## Isochorismatase domain-containing protein 2 (isoc2), Danio rerio

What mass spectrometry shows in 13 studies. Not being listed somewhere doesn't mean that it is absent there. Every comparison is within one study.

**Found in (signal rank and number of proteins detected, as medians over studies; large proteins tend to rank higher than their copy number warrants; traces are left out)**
• retina; #130 of 1300 (1 study)
• liver; #420 of 5200 (1 study)
• sperm; #560 of 4700 (1 study)
• ventricle; #680 of 5000 (1 study)
• atrium; #840 of 5300 (1 study)
• brain; #380 of 800 (1 study)
• heart; #540 of 1200 (1 study)
• heart atrium; #550 of 830 (1 study)
• larval trunk; #1600 of 5700 (1 study)
• PAC2 cells; #1800 of 6400 (1 study)
• eye; #1700 of 2700 (1 study)
• embryo; #3000 of 7700 (1 study)
• larva; #3000 of 6000 (1 study)

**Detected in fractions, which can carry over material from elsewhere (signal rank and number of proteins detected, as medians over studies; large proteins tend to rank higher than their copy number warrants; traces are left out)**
• skeletal muscle, mitochondria; #300 of 1100 (1 study)

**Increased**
• day 14 (stationary phase) vs day 8 (exponential phase) [zebrafish PAC2 embryonic cell line cultured cells]: 1.6-fold (n=4)
• day 28 (late stationary phase) vs day 4 (early exponential phase) [zebrafish PAC2 embryonic cell line cultured cells]: 1.8-fold (n=3)